**Caenorhabditis elegans SNU (Yeast Small NUclear ribonucleoprotein associated) homolog (CELE_F19F10.9)**

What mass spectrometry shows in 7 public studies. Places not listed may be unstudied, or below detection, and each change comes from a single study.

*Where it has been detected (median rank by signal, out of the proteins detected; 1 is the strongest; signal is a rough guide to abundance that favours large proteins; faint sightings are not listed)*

  young adult [#1100 of 5400 (1 study)]
  whole organism [#1500 of 4100 (2 studies, 1100 to 1900)]
  whole body [#2200 of 5100 (2 studies, 930 to 3500)]

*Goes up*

  whole L1 larvae of Caenorhabditis elegans (wild type N2) | UV-B (60 mJ/cm2, 6 h) vs mock treatment | 1.6-fold (n=5)
  whole L1 larvae of Caenorhabditis elegans lin-52(n771) mutants | UV-B (60 mJ/cm2, 6 h) vs mock treatment | 1.6-fold (n=5)
  whole adult C. elegans worms | day 5 vs day 1 of adulthood, wild type | 2.3-fold (n=4)
  whole adult C. elegans worms | day 15 vs day 1 of adulthood, wild type | 1.6-fold (n=4)